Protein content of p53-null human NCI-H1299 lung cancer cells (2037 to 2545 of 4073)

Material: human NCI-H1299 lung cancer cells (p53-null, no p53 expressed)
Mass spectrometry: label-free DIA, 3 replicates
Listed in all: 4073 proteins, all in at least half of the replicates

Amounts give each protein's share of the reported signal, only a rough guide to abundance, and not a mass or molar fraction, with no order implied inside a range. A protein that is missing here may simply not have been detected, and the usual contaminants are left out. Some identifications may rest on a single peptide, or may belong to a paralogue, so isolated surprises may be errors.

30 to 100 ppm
Aladin (AAAS)
Mth938 domain-containing protein (AAMDC)
Alanyl-tRNA editing protein Aarsd1 (AARSD1)
Protein AATF (AATF)
Putative protein-lysine deacylase ABHD14B (ABHD14B)
Abl interactor 1 (ABI1)
Active breakpoint cluster region-related protein (ABR)
3-ketoacyl-CoA thiolase, peroxisomal (ACAA1)
Acetyl-CoA carboxylase 1 (ACACA)
Complex I assembly factor ACAD9, mitochondrial (ACAD9)
Golgi resident protein GCP60 (ACBD3)
Beta-centractin (ACTR1B)
Beta-adducin (ADD2)
Adhesion G protein-coupled receptor E5 (ADGRE5)
ADP-ribosylhydrolase ARH3 (ADPRS)
ATPase family gene 2 protein homolog A (AFG2A)
Mitochondrial inner membrane m-AAA protease component AFG3L2 (AFG3L2)
Acylglycerol kinase, mitochondrial (AGK)
A-kinase anchor protein 13 (AKAP13)
A-kinase anchor protein 8-like (AKAP8L)
A-kinase anchor protein 9 (AKAP9)
Aldehyde dehydrogenase X, mitochondrial (ALDH1B1)
RNA demethylase ALKBH5 (ALKBH5)
Anaphase-promoting complex subunit 7 (ANAPC7)
Ankyrin repeat and KH domain-containing protein 1 (ANKHD1)
AP-3 complex subunit mu-1 (AP3M1)
Methylthioribulose-1-phosphate dehydratase (APIP)
DCC-interacting protein 13-alpha (APPL1)
ADP-ribosylation factor 5 (ARF5)
ADP-ribosylation factor GTPase-activating protein 1 (ARFGAP1)
Brefeldin A-inhibited guanine nucleotide-exchange protein 1 (ARFGEF1)
Rho GTPase-activating protein 17 (ARHGAP17)
ADP-ribosylation factor-like protein 1 (ARL1)
ADP-ribosylation factor-like protein 2 (ARL2)
ADP-ribosylation factor-like protein 6-interacting protein 1 (ARL6IP1)
Damage-control phosphatase ARMT1 (ARMT1)
Beta-arrestin-2 (ARRB2)
Activating signal cointegrator 1 complex subunit 2 (ASCC2)
Tether containing UBX domain for GLUT4 (ASPSCR1)
Autophagy protein 5 (ATG5)
Atlastin-3 (ATL3)
Sodium/potassium-transporting ATPase subunit beta-1 (ATP1B1)
V-type proton ATPase subunit H (ATP6V1H)
Tyrosine-protein kinase BAZ1B (BAZ1B)
BRCA2 and CDKN1A-interacting protein (BCCIP)
2-oxoisovalerate dehydrogenase subunit alpha, mitochondrial (BCKDHA)
Bcl-2-like protein 13 (BCL2L13)
Mitochondrial chaperone BCS1 (BCS1L)
BET1 homolog (BET1)
Biogenesis of lysosome-related organelles complex 1 subunit 2 (BLOC1S2)
Biogenesis of lysosome-related organelles complex 1 subunit 3 (BLOC1S3)
Ribosome biogenesis protein BMS1 homolog (BMS1)
UPF0488 protein C8orf33 (C8orf33)
Splicing factor C9orf78 (C9orf78)
Calcium-binding protein 39 (CAB39)
Calcium/calmodulin-dependent protein kinase type II subunit delta (CAMK2D)
E3 ubiquitin-protein ligase CBL (CBL)
Coiled-coil and C2 domain-containing protein 1A (CC2D1A)
Coiled-coil domain-containing protein 12 (CCDC12)
Coiled-coil domain-containing protein 22 (CCDC22)
Coiled-coil domain-containing protein 43 (CCDC43)
PAT complex subunit CCDC47 (CCDC47)
Coiled-coil domain-containing protein 6 (CCDC6)
Coiled-coil domain-containing protein 86 (CCDC86)
G2/mitotic-specific cyclin-B1 (CCNB1)
Vacuolar fusion protein CCZ1 homolog B (CCZ1B/CCZ1)
Parafibromin (CDC73)
CUB domain-containing protein 1 (CDCP1)
Cyclin-dependent kinase 11B (CDK11B/CDK11A)
Cyclin-dependent kinase 5 (CDK5)
Cyclin-dependent kinase 6 (CDK6)
CCAAT/enhancer-binding protein zeta (CEBPZ)
Centrosomal protein of 41 kDa (CEP41)
Centrosomal protein 43 (CEP43)
Choline/ethanolaminephosphotransferase 1 (CEPT1)
Ceramide synthase 2 (CERS2)
Centrin-2 (CETN2)
Glutathione-specific gamma-glutamylcyclotransferase 2 (CHAC2)
Charged multivesicular body protein 3 (CHMP3)
Chromatin accessibility complex protein 1 (CHRAC1)
CDGSH iron-sulfur domain-containing protein 1 (CISD1)
CDGSH iron-sulfur domain-containing protein 2 (CISD2)
CLIP-associating protein 2 (CLASP2)
Mitochondrial disaggregase (CLPB)
ATP-dependent Clp protease proteolytic subunit, mitochondrial (CLPP)
Conserved oligomeric Golgi complex subunit 5 (COG5)
Conserved oligomeric Golgi complex subunit 7 (COG7)
Coilin (COIL)
Collagen alpha-1(XIV) chain (COL14A1)
Collagen alpha-1(XVIII) chain (COL18A1)
COMM domain-containing protein 2 (COMMD2)
COP9 signalosome complex subunit 7a (COPS7A)
Cytochrome c oxidase assembly protein COX20, mitochondrial (COX20)
Copine-2 (CPNE2)
Carnitine O-acetyltransferase (CRAT)
Cyclic AMP-responsive element-binding protein 1 (CREB1)
Cartilage-associated protein (CRTAP)
Tyrosine-protein kinase CSK (CSK)
Cysteine and glycine-rich protein 1 (CSRP1)
Cleavage stimulation factor subunit 1 (CSTF1)
Cleavage stimulation factor subunit 3 (CSTF3)
Catenin alpha-1 (CTNNA1)
Catenin beta-1 (CTNNB1)
Cullin-1 (CUL1)
Cullin-2 (CUL2)
Cullin-4A (CUL4A)
Spliceosome-associated protein CWC27 homolog (CWC27)
Lariat debranching enzyme (DBR1)
Dynactin subunit 3 (DCTN3)
ATP-dependent RNA helicase DDX24 (DDX24)
ATP-dependent RNA helicase DDX54 (DDX54)
Probable ATP-dependent RNA helicase DDX56 (DDX56)
Delta(24)-sterol reductase (DHCR24)
Pre-mRNA-splicing factor ATP-dependent RNA helicase DHX16 (DHX16)
Pre-mRNA-splicing factor ATP-dependent RNA helicase PRP16 (DHX38)
Exosome complex exonuclease RRP44 (DIS3)
H/ACA ribonucleoprotein complex subunit DKC1 (DKC1)
Disks large-associated protein 4 (DLGAP4)
DnaJ homolog subfamily C member 10 (DNAJC10)
DnaJ homolog subfamily C member 11 (DNAJC11)
DnaJ homolog subfamily C member 2 (DNAJC2)
Dynamin-binding protein (DNMBP)
Zinc finger protein ubi-d4 (DPF2)
Dipeptidyl peptidase 2 (DPP7)
Dual specificity protein phosphatase 3 (DUSP3)
Dynein light chain Tctex-type 1 (DYNLT1)
Endothelin-converting enzyme 1 (ECE1)
Elongation factor-like GTPase 1 (EFL1)
EH domain-containing protein 3 (EHD3)
Translation initiation factor eIF2B subunit alpha (EIF2B1)
Translation initiation factor eIF2B subunit beta (EIF2B2)
Translation initiation factor eIF2B subunit gamma (EIF2B3)
ER membrane protein complex subunit 4 (EMC4)
Transcription and mRNA export factor ENY2 (ENY2)
Mammalian ependymin-related protein 1 (EPDR1)
General transcription and DNA repair factor IIH helicase subunit XPD (ERCC2)
Endoplasmic reticulum metallopeptidase 1 (ERMP1)
Exocyst complex component 5 (EXOC5)
Junctional adhesion molecule A (F11R)
FAS-associated factor 1 (FAF1)
Protein FAM114A2 (FAM114A2)
Fanconi anemia group A protein (FANCA)
Phenylalanine--tRNA ligase, mitochondrial (FARS2)
FH1/FH2 domain-containing protein 1 (FHOD1)
Mitochondrial fission 1 protein (FIS1)
FAD synthase (FLAD1)
FLYWCH family member 2 (FLYWCH2)
Forkhead box protein K1 (FOXK1)
Protein FRG1 (FRG1)
Alpha-(1,6)-fucosyltransferase (FUT8)
GA-binding protein alpha chain (GABPA)
Large ribosomal subunit protein mL64 (GADD45GIP1)
Polypeptide N-acetylgalactosaminyltransferase 2 (GALNT2)
Guanidinoacetate N-methyltransferase (GAMT)
Transcriptional repressor p66-alpha (GATAD2A)
Glutamine amidotransferase-like class 1 domain-containing protein 1 (GATD1)
Glutaryl-CoA dehydrogenase, mitochondrial (GCDH)
Gem-associated protein 4 (GEMIN4)
Gamma-glutamyl hydrolase (GGH)
DNA replication complex GINS protein SLD5 (GINS4)
PDZ domain-containing protein GIPC1 (GIPC1)
Golgi apparatus protein 1 (GLG1)
Glutaredoxin-1 (GLRX)
Mannose-1-phosphate guanylyltransferase regulatory subunit alpha (GMPPA)
Guanine nucleotide-binding protein G(I)/G(S)/G(O) subunit gamma-12 (GNG12)
Nucleolar GTP-binding protein 2 (GNL2)
Glucosamine-6-phosphate deaminase 2 (GNPDA2)
Golgi integral membrane protein 4 (GOLIM4)
Vesicle transport protein GOT1B (GOLT1B)
Glutathione S-transferase Mu 3 (GSTM3)
Transcription initiation factor IIB (GTF2B)
General transcription factor 3C polypeptide 1 (GTF3C1)
General transcription factor 3C polypeptide 5 (GTF3C5)
GTP-binding protein 1 (GTPBP1)
5-taurinomethyluridine-[tRNA] synthase subunit GTPB3, mitochondrial (GTPBP3)
HBS1-like protein (HBS1L)
Protein HEXIM1 (HEXIM1)
Protein HGH1 homolog (HGH1)
HIG1 domain family member 1A, mitochondrial (HIGD1A)
Protein Hikeshi (HIKESHI)
Helicase-like transcription factor (HLTF)
Porphobilinogen deaminase (HMBS)
Hydroxymethylglutaryl-CoA lyase, mitochondrial (HMGCL)
Estradiol 17-beta-dehydrogenase 11 (HSD17B11)
Very-long-chain 3-oxoacyl-CoA reductase (HSD17B12)
Inactive hydroxysteroid dehydrogenase-like protein 1 (HSDL1)
Heat shock 70 kDa protein 14 (HSPA14)
Insulin-degrading enzyme (IDE)
Isopentenyl-diphosphate Delta-isomerase 1 (IDI1)
U3 small nucleolar ribonucleoprotein protein IMP3 (IMP3)
Inverted formin-2 (INF2)
Interleukin-1 receptor-associated kinase 1 (IRAK1)
Iron-sulfur cluster assembly 2 homolog, mitochondrial (ISCA2)
IST1 homolog (IST1)
Kinesin-like protein KIF2A (KIF2A)
Chromosome-associated kinesin KIF4A (KIF4A)
Ragulator complex protein LAMTOR3 (LAMTOR3)
Ragulator complex protein LAMTOR5 (LAMTOR5)
La-related protein 4B (LARP4B)
Low-density lipoprotein receptor (LDLR)
Galectin-3 (LGALS3)
LIM and senescent cell antigen-like-containing domain protein 1 (LIMS1)
Protein lin-28 homolog B (LIN28B)
Leucyl-cystinyl aminopeptidase (LNPEP)
Lysophosphatidylcholine acyltransferase 1 (LPCAT1)
Lipoma-preferred partner (LPP)
Leucine-rich repeat flightless-interacting protein 1 (LRRFIP1)
Leucine-rich repeat and WD repeat-containing protein 1 (LRWD1)
Protein LSM14 homolog B (LSM14B)
Complex III assembly factor LYRM7 (LYRM7)
LysM and putative peptidoglycan-binding domain-containing protein 2 (LYSMD2)
Mitotic spindle assembly checkpoint protein MAD2A (MAD2L1)
Ensconsin (MAP7)
Microtubule-associated protein RP/EB family member 2 (MAPRE2)
MARCKS-related protein (MARCKSL1)
Membrane-bound acylglycerophosphatidylinositol O-acyltransferase MBOAT7 (MBOAT7)
Multiple coagulation factor deficiency protein 2 (MCFD2)
Mapk-regulated corepressor-interacting protein 1 (MCRIP1)
Mediator of RNA polymerase II transcription subunit 4 (MED4)
Protein MEMO1 (MEMO1)
Methionine aminopeptidase 1 (METAP1)
Major facilitator superfamily domain-containing protein 10 (MFSD10)
Protein MIX23 (MIX23)
Proliferation marker protein Ki-67 (MKI67)
MMS19 nucleotide excision repair protein homolog (MMS19)
CDK-activating kinase assembly factor MAT1 (MNAT1)
Mortality factor 4-like protein 2 (MORF4L2)
Myosin phosphatase Rho-interacting protein (MPRIP)
MRG/MORF4L-binding protein (MRGBP)
Large ribosomal subunit protein uL1m (MRPL1)
Large ribosomal subunit protein uL11m (MRPL11)
Large ribosomal subunit protein bL17m (MRPL17)
Large ribosomal subunit protein bL19m (MRPL19)
Large ribosomal subunit protein bL21m (MRPL21)
Large ribosomal subunit protein uL22m (MRPL22)
Large ribosomal subunit protein uL24m (MRPL24)
Large ribosomal subunit protein bL27m (MRPL27)
Large ribosomal subunit protein uL4m (MRPL4)
Large ribosomal subunit protein mL41 (MRPL41)
Large ribosomal subunit protein mL44 (MRPL44)
Large ribosomal subunit protein mL45 (MRPL45)
Large ribosomal subunit protein mL49 (MRPL49)
Small ribosomal subunit protein uS14m (MRPS14)
Small ribosomal subunit protein uS17m (MRPS17)
Small ribosomal subunit protein mS25 (MRPS25)
Small ribosomal subunit protein mS35 (MRPS35)
Mitochondrial carrier homolog 1 (MTCH1)
Translation initiation factor IF-2, mitochondrial (MTIF2)
Serine/threonine-protein kinase mTOR (MTOR)
c-Myc-binding protein (MYCBP)
Unconventional myosin-Ib (MYO1B)
Unconventional myosin-Ie (MYO1E)
Unconventional myosin-VI (MYO6)
Unconventional myosin-IXb (MYO9B)
Nucleus accumbens-associated protein 1 (NACC1)
Alpha-soluble NSF attachment protein (NAPA)
SH2/SH3 adapter protein NCK1 (NCK1)
BOS complex subunit NCLN (NCLN)
Nuclear receptor coactivator 5 (NCOA5)
Nicastrin (NCSTN)
NADH dehydrogenase [ubiquinone] 1 alpha subcomplex subunit 10, mitochondrial (NDUFA10)
NADH dehydrogenase [ubiquinone] 1 alpha subcomplex subunit 12 (NDUFA12)
NADH dehydrogenase [ubiquinone] 1 beta subcomplex subunit 3 (NDUFB3)
NADH dehydrogenase [ubiquinone] 1 beta subcomplex subunit 6 (NDUFB6)
NADH dehydrogenase [ubiquinone] iron-sulfur protein 5 (NDUFS5)
Nectin-2 (NECTIN2)
Negative elongation factor C/D (NELFCD)
Negative elongation factor E (NELFE)
Ribosome quality control complex subunit NEMF (NEMF)
Cysteine desulfurase (NFS1)
Nuclear transcription factor Y subunit gamma (NFYC)
Neuroguidin (NGDN)
MKI67 FHA domain-interacting nucleolar phosphoprotein (NIFK)
Protein NipSnap homolog 1 (NIPSNAP1)
Notchless protein homolog 1 (NLE1)
Nucleoside diphosphate kinase 3 (NME3)
Nicotinamide/nicotinic acid mononucleotide adenylyltransferase 1 (NMNAT1)
Nucleolar protein 6 (NOL6)
Nucleolar protein 16 (NOP16)
Nuclear protein localization protein 4 homolog (NPLOC4)
Nuclear receptor 2C2-associated protein (NR2C2AP)
Cancer-related nucleoside-triphosphatase (NTPCR)
Nucleobindin-1 (NUCB1)
Nucleobindin-2 (NUCB2)
Bis(5'-nucleosyl)-tetraphosphatase [asymmetrical] (NUDT2)
Diphosphoinositol polyphosphate phosphohydrolase 1 (NUDT3)
Nuclear pore complex protein Nup155 (NUP155)
Nucleoporin NUP35 (NUP35)
Nucleoporin p54 (NUP54)
Nuclear pore complex protein Nup98-Nup96 (NUP98)
2'-5'-oligoadenylate synthase 3 (OAS3)
Prolyl 3-hydroxylase OGFOD1 (OGFOD1)
Oxysterol-binding protein-related protein 8 (OSBPL8)
tRNA N6-adenosine threonylcarbamoyltransferase (OSGEP)
Osteoclast-stimulating factor 1 (OSTF1)
Mitochondrial inner membrane protein OXA1L (OXA1L)
Prolyl 4-hydroxylase subunit alpha-2 (P4HA2)
PALM2-AKAP2 fusion protein (PALM2AKAP2)
Protein mono-ADP-ribosyltransferase PARP4 (PARP4)
Pericentriolar material 1 protein (PCM1)
PEST proteolytic signal-containing nuclear protein (PCNP)
PDZ and LIM domain protein 3 (PDLIM3)
PDZ and LIM domain protein 5 (PDLIM5)
[Pyruvate dehydrogenase [acetyl-transferring]]-phosphatase 1, mitochondrial (PDP1)
Pyruvate dehydrogenase phosphatase regulatory subunit, mitochondrial (PDPR)
p53 and DNA damage-regulated protein 1 (PDRG1)
Peflin (PEF1)
Peroxisomal membrane protein PEX14 (PEX14)
Phosphoacetylglucosamine mutase (PGM3)
PHD finger protein 6 (PHF6)
Phosphatidylinositol-binding clathrin assembly protein (PICALM)
Presequence protease, mitochondrial (PITRM1)
1-phosphatidylinositol 4,5-bisphosphate phosphodiesterase beta-3 (PLCB3)
Pleiotropic regulator 1 (PLRG1)
Patatin-like phospholipase domain-containing protein 6 (PNPLA6)
Polymerase delta-interacting protein 2 (POLDIP2)
DNA polymerase epsilon subunit 4 (POLE4)
DNA-directed RNA polymerases I and III subunit RPAC2 (POLR1D)
DNA-directed RNA polymerase I subunit RPA34 (POLR1G)
DNA-directed RNA polymerase II subunit RPB1 (POLR2A)
DNA-directed RNA polymerase II subunit RPB3 (POLR2C)
DNA-directed RNA polymerase II subunit RPB7 (POLR2G)
DNA-directed RNA polymerase III subunit RPC6 (POLR3F)
Ribonuclease P protein subunit p20 (POP7)
Phosphopantothenate--cysteine ligase (PPCS)
Peptidyl-prolyl cis-trans isomerase C (PPIC)
Peptidyl-prolyl cis-trans isomerase G (PPIG)
Protein phosphatase 1B (PPM1B)
Serine/threonine-protein phosphatase 1 regulatory subunit 10 (PPP1R10)
Phostensin (PPP1R18)
Serine/threonine-protein phosphatase 2A 55 kDa regulatory subunit B alpha isoform (PPP2R2A)
Serine/threonine-protein phosphatase 2A 56 kDa regulatory subunit epsilon isoform (PPP2R5E)
Serine/threonine-protein phosphatase 4 regulatory subunit 1 (PPP4R1)
Serine/threonine-protein phosphatase 4 regulatory subunit 3A (PPP4R3A)
Serine/threonine-protein phosphatase 6 catalytic subunit (PPP6C)
Guanine nucleotide-exchange factor SEC12 (PREB)
DNA primase large subunit (PRIM2)
cAMP-dependent protein kinase catalytic subunit beta (PRKACB)
Interferon-inducible double-stranded RNA-dependent protein kinase activator A (PRKRA)
U4/U6 small nuclear ribonucleoprotein Prp31 (PRPF31)
Pre-mRNA-splicing factor 38A (PRPF38A)
Ribose-phosphate pyrophosphokinase 2 (PRPS2)
Protein PRRC1 (PRRC1)
Protein PRRC2A (PRRC2A)
Phosphoribosyltransferase domain-containing protein 1 (PRTFDC1)
26S proteasome non-ATPase regulatory subunit 10 (PSMD10)
Proteasome assembly chaperone 1 (PSMG1)
Phosphatidylserine synthase 1 (PTDSS1)
Tyrosine-protein phosphatase non-receptor type 12 (PTPN12)
Tyrosine-protein phosphatase non-receptor type 23 (PTPN23)
Receptor-type tyrosine-protein phosphatase F (PTPRF)
Peptidyl-tRNA hydrolase 2, mitochondrial (PTRH2)
Pumilio homolog 3 (PUM3)
Transcriptional regulator protein Pur-beta (PURB)
Pyrroline-5-carboxylate reductase 2 (PYCR2)
Dihydropteridine reductase (QDPR)
Ras-related protein Rab-1A (RAB1A)
Ras-related protein Rab-23 (RAB23)
Ras-related protein Rab-31 (RAB31)
Ras-related protein Rab-32 (RAB32)
Ras-related protein Rab-5A (RAB5A)
Ras-related protein Rab-5C (RAB5C)
Ras-related protein Rab-6B (RAB6B)
Ras-related protein Rab-8A (RAB8A)
Rab GTPase-binding effector protein 1 (RABEP1)
Ankycorbin (RAI14)
Rap1 GTPase-GDP dissociation stimulator 1 (RAP1GDS1)
Ras-related protein Rap-2b (RAP2B)
RNA binding protein fox-1 homolog 2 (RBFOX2)
RNA-binding protein 12B (RBM12B)
RNA-binding protein 15 (RBM15)
Pre-mRNA-splicing factor RBM22 (RBM22)
RNA-binding protein 5 (RBM5)
RCC1-like G exchanging factor-like protein (RCC1L)
RNA 3'-terminal phosphate cyclase-like protein (RCL1)
REST corepressor 1 (RCOR1)
Replication factor C subunit 5 (RFC5)
Ras and Rab interactor 1 (RIN1)
Ribonuclease H2 subunit C (RNASEH2C)
E3 ubiquitin-protein ligase BRE1B (RNF40)
RNA-binding protein RO60 (RO60)
Ribose-5-phosphate isomerase (RPIA)
Regulation of nuclear pre-mRNA domain-containing protein 2 (RPRD2)
Ras-related protein R-Ras (RRAS)
Ribosomal RNA processing protein 1 homolog B (RRP1B)
Retrotransposon Gag-like protein 8C (RTL8C)
Protein S100-A13 (S100A13)
SAP30-binding protein (SAP30BP)
SR-related and CTD-associated factor 4 (SCAF4)
Lysosome membrane protein 2 (SCARB2)
Protein scribble homolog (SCRIB)
N-terminal kinase-like protein (SCYL1)
Protein transport protein Sec24B (SEC24B)
Translocation protein SEC62 (SEC62)
Nucleoporin SEH1 (SEH1L)
Sentrin-specific protease 3 (SENP3)
Selenide, water dikinase 1 (SEPHS1)
Septin-8 (SEPTIN8)
Actin-histidine N-methyltransferase (SETD3)
Splicing factor 3B subunit 5 (SF3B5)
Small glutamine-rich tetratricopeptide repeat-containing protein beta (SGTB)
Endophilin-B1 (SH3GLB1)
Serine hydroxymethyltransferase, cytosolic (SHMT1)
Sigma non-opioid intracellular receptor 1 (SIGMAR1)
Electrogenic aspartate/glutamate antiporter SLC25A12, mitochondrial (SLC25A12)
STE20-like serine/threonine-protein kinase (SLK)
SAFB-like transcription modulator (SLTM)
Ribosome biogenesis protein SLX9 homolog (SLX9)
SWI/SNF-related matrix-associated actin-dependent regulator of chromatin subfamily D member 1 (SMARCD1)
SWI/SNF-related matrix-associated actin-dependent regulator of chromatin subfamily D member 2 (SMARCD2)
Survival motor neuron protein (SMN1)
Sorting nexin-5 (SNX5)
Kinetochore protein Spc24 (SPC24)
Signal peptidase complex subunit 2 (SPCS2)
Protein Spindly (SPDL1)
Serine palmitoyltransferase 1 (SPTLC1)
Proto-oncogene tyrosine-protein kinase Src (SRC)
Serum response factor-binding protein 1 (SRFBP1)
Signal recognition particle 19 kDa protein (SRP19)
Signal recognition particle subunit SRP72 (SRP72)
SRSF protein kinase 1 (SRPK1)
Signal recognition particle receptor subunit alpha (SRPRA)
Serine/arginine repetitive matrix protein 1 (SRRM1)
STAM-binding protein (STAMBP)
Signal transducer and activator of transcription 2 (STAT2)
Signal transducer and activator of transcription 3 (STAT3)
Double-stranded RNA-binding protein Staufen homolog 2 (STAU2)
STE20/SPS1-related proline-alanine-rich protein kinase (STK39)
Serine/threonine-protein kinase 4 (STK4)
Striatin-3 (STRN3)
Syntaxin-16 (STX16)
Transcription elongation factor SPT6 (SUPT6H)
ATP-dependent RNA helicase SUPV3L1, mitochondrial (SUPV3L1)
Surfeit locus protein 2 (SURF2)
Switch-associated protein 70 (SWAP70)
Synapse-associated protein 1 (SYAP1)
Nesprin-1 (SYNE1)
Translational activator of cytochrome c oxidase 1 (TACO1)
Deoxyribonuclease TATDN1 (TATDN1)
Tubulin-specific chaperone C (TBCC)
Tubulin-specific chaperone D (TBCD)
Tubulin-specific chaperone E (TBCE)
F-box-like/WD repeat-containing protein TBL1XR1 (TBL1XR1)
Telomeric repeat-binding factor 2-interacting protein 1 (TERF2IP)
Dimethyladenosine transferase 1, mitochondrial (TFB1M)
Probable tRNA(His) guanylyltransferase (THG1L)
THO complex subunit 1 (THOC1)
THO complex subunit 6 (THOC6)
THUMP domain-containing protein 1 (THUMPD1)
Triokinase/FMN cyclase (TKFC)
Transmembrane 9 superfamily member 2 (TM9SF2)
Transmembrane protein 214 (TMEM214)
Transmembrane protein 230 (TMEM230)
182 kDa tankyrase-1-binding protein (TNKS1BP1)
Target of EGR1 protein 1 (TOE1)
Target of Myb1 membrane trafficking protein (TOM1)
TOM1-like protein 2 (TOM1L2)
DNA topoisomerase 2-beta (TOP2B)
TOX high mobility group box family member 4 (TOX4)
EKC/KEOPS complex subunit TP53RK (TP53RK)
Trophoblast glycoprotein (TPBG)
Targeting protein for Xklp2 (TPX2)
E3 ubiquitin-protein ligase TRIP12 (TRIP12)
Thyroid receptor-interacting protein 6 (TRIP6)
tRNA methyltransferase 10 homolog C (TRMT10C)
tRNA (adenine(58)-N(1))-methyltransferase non-catalytic subunit TRM6 (TRMT6)
tRNA (adenine(58)-N(1))-methyltransferase catalytic subunit TRMT61A (TRMT61A)
CCA tRNA nucleotidyltransferase 1, mitochondrial (TRNT1)
Thioredoxin domain-containing protein 9 (TXNDC9)
Ubiquitin-conjugating enzyme E2 G2 (UBE2G2)
Ubiquitin-conjugating enzyme E2 R2 (UBE2R2)
Ubiquitin-conjugating enzyme E2 S (UBE2S)
Ubiquitin-conjugating enzyme E2 T (UBE2T)
Ubiquitin conjugation factor E4 B (UBE4B)
Ubiquitin-like protein 5 (UBL5)
Ubiquilin-2 (UBQLN2)
E3 ubiquitin-protein ligase UBR1 (UBR1)
UBX domain-containing protein 4 (UBXN4)
UBX domain-containing protein 7 (UBXN7)
Ubiquitin carboxyl-terminal hydrolase isozyme L3 (UCHL3)
Uridine-cytidine kinase 2 (UCK2)
E3 ubiquitin-protein ligase UHRF1 (UHRF1)
Protein unc-119 homolog B (UNC119B)
Ubiquitin carboxyl-terminal hydrolase 11 (USP11)
Ubiquitin carboxyl-terminal hydrolase 47 (USP47)
Ubiquitin carboxyl-terminal hydrolase 7 (USP7)
U3 small nucleolar RNA-associated protein 18 homolog (UTP18)
U3 small nucleolar RNA-associated protein 4 homolog (UTP4)
Protein VAC14 homolog (VAC14)
Vasodilator-stimulated phosphoprotein (VASP)
Vitamin K epoxide reductase complex subunit 1-like protein 1 (VKORC1L1)
Vacuolar protein sorting-associated protein 45 (VPS45)
Serine/threonine-protein kinase VRK1 (VRK1)
Actin-binding protein WASF2 (WASF2)
Ribosome biogenesis protein WDR12 (WDR12)
WD repeat-containing protein 43 (WDR43)
WD repeat-containing protein 75 (WDR75)
WD repeat-containing protein 82 (WDR82)
Protein wntless homolog (WLS)
Telomerase Cajal body protein 1 (WRAP53)
Pre-mRNA-splicing factor SYF1 (XAB2)
Xaa-Pro aminopeptidase 1 (XPNPEP1)
Exportin-7 (XPO7)
DNA repair protein XRCC1 (XRCC1)
YLP motif-containing protein 1 (YLPM1)
Threonylcarbamoyl-AMP synthase (YRDC)
YTH domain-containing family protein 2 (YTHDF2)
Zinc finger C2HC domain-containing protein 1A (ZC2HC1A)
Zinc finger protein 428 (ZNF428)